VIT_17s0000g09230 Plant intracellular Ras-group-related LRR protein 9 in Vitis vinifera

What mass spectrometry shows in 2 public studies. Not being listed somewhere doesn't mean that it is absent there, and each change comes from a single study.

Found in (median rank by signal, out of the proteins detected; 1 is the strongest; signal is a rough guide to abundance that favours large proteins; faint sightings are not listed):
  young leaf (Vitis vinifera with Grapevine red blotch virus) — rank 600 of 2400 (1 study)
  young leaf — rank 650 of 2400 (1 study)
  leaf (Vitis vinifera with Grapevine red blotch virus) — rank 2000 of 3000 (1 study)
  leaf — rank 2000 of 2900 (1 study)
  leaf petiole (Vitis vinifera with Grapevine red blotch virus) — rank 2700 of 4000 (1 study)

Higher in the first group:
  post-veraison vs pre-veraison, in berry mesocarp of Niagara Rosada grapevine: 1.6× (n=3)
  post-veraison vs veraison, in berry mesocarp of Niagara Rosada grapevine: 2.7× (n=3)

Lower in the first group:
  veraison vs pre-veraison, in berry mesocarp of Niagara Rosada grapevine: 1.6× (n=3)